## Electron transfer flavoprotein regulatory factor 1 (Etfrf1), Rattus norvegicus

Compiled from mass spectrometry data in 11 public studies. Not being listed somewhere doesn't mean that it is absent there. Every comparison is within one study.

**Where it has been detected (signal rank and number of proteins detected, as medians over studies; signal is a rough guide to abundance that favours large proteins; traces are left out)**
• kidney tubules [no. 1200 of 5900 (1 study)]
• glomerulus [no. 1600 of 6200 (1 study)]
• heart [no. 1700 of 4600 (5 studies, 1000 to 4000)]
• liver [no. 2200 of 4300 (4 studies, 1600 to 2900)]
• kidney [no. 3000 of 7600 (2 studies, 2800 to 3200)]
• right ventricle [no. 2500 of 5300 (1 study)]
• left ventricle [no. 3000 of 5400 (1 study)]
• right atrium [no. 3700 of 5700 (1 study)]
• left atrium [no. 3700 of 5600 (1 study)]

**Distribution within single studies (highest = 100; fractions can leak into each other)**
• right ventricle 100, left ventricle 68, left atrium 43, right atrium 32

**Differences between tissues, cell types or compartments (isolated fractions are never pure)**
• left atrium vs left ventricle [heart tissue of rats]: 1.6× lower (n=3)
• right atrium vs right ventricle [heart tissue of rats]: 2.8× lower (n=3)